# Trafd1, TRAF-type zinc finger domain-containing protein 1, Rattus norvegicus

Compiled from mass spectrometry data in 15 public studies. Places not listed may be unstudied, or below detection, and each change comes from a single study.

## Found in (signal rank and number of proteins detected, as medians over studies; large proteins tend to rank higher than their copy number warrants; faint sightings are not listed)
- spermatocytes	no. 620 of 4300 (1 study)
- spermatids	no. 630 of 4200 (1 study)
- testis	no. 1400 of 3000 (4 studies, 1300 to 2100)
- lung	no. 3200 of 7600 (2 studies, 3000 to 3300)
- NR8383 cells	no. 2800 of 6000 (1 study)
- Sertoli cells	no. 2500 of 4400 (1 study)
- heart	no. 3000 of 6400 (3 studies, 2800 to 3900)
- cardiomyocytes	no. 2700 of 4000 (1 study)
- heart primordium	no. 4400 of 7200 (1 study)
- INS-1E cells	no. 5400 of 10000 (1 study)

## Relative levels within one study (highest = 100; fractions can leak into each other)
- testis 100, skeletal muscle 30, lung 28, kidney 18
- fractions of INS-1E cells: cytoplasm 100, whole 44, nucleus 18, membranes 8

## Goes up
- membrane-enriched fraction of rat L6 myoblast cell line differentiated into myotubes | 3 days of differentiation vs undifferentiated myoblasts | 1.3-fold (n=3)
- membrane-enriched fraction of rat L6 myoblast cell line differentiated into myotubes | 7-day myotubes vs undifferentiated myoblasts | 1.5-fold (n=3)

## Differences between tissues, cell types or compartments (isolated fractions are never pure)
- Rattus norvegicus INS-1E cells | cytoplasm vs total lysate | 1.7-fold higher (n=3)
- Rattus norvegicus INS-1E cells | membrane fraction vs total lysate | 5.8-fold lower (n=3)
- Rattus norvegicus | testis vs kidney | 5.4-fold higher (n=4)

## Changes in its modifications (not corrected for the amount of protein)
- S450 phosphorylation (Q99MM4): differentiated rat L6 myotubes | DNP vs untreated | 1.9-fold lower (n=4)
- S450 phosphorylation (Q99MM4): differentiated rat L6 myotubes | thapsigargin vs untreated | 1.6-fold lower (n=4)
- S489 phosphorylation (Q99MM4): differentiated rat L6 myotubes | DNP vs untreated | 5.1-fold lower (n=4)
- S489 phosphorylation (Q99MM4): differentiated rat L6 myotubes | aripiprazole vs untreated | 2.6-fold lower (n=4)